## Ptx3 (Pentraxin 3) in Rattus norvegicus

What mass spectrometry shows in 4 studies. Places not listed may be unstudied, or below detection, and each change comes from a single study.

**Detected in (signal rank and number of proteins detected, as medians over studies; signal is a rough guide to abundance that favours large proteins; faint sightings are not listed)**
bone marrow mesenchymal stromal cells  #2400 of 7300 (1 study)

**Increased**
left ventricle of heart of adult male Wistar rats; LPS-induced septic shock vs saline control: quantified only in septic shock (n=6)
primary cells from DMBA-induced mammary tumours of female Wistar rats, expanded in culture; 3D spheroid culture vs 2D monolayer culture: quantified only in 3D spheroid (n=5)

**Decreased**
angiotumoroids of primary rat breast tumor cells co-cultured with adipose-derived microvascular fragments in low-attachment culture vs spheroids of rat adipose-derived microvascular fragments grown in low-attachment culture; angiotumoroid (tumor cells plus microvascular fragments) vs microvascular fragment spheroid: quantified only in MVF spheroid (n=4)